Compounds identified in an ethanol extract of orange (Citrus sinensis)

Whole orange was extracted with ethanol and analysed by reversed-phase liquid chromatography with tandem mass spectrometry in positive ion mode. Compounds were named by matching their fragmentation spectra to reference libraries, which identifies only a small share of what is present.

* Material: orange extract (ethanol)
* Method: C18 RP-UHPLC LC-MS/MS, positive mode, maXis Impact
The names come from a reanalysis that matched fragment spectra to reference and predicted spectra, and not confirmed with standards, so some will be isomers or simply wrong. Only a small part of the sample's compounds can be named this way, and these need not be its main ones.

* 5,7,3',4'-Tetramethoxyflavone
* 5-Demethylnobiletin
* 6-Demethoxytangeretin
* Arginine
* Feruloylputrescine
* Scutellarein tetramethyl ether
* Sinapic acid
* Tryptophan
* Tyrosine

Several polymethoxylated flavones, including 5-demethylnobiletin, 6-demethoxytangeretin and tetramethoxyflavones, were identified; these compounds are characteristic of citrus peel. Feruloylputrescine, a hydroxycinnamic acid amide, is a known constituent of orange.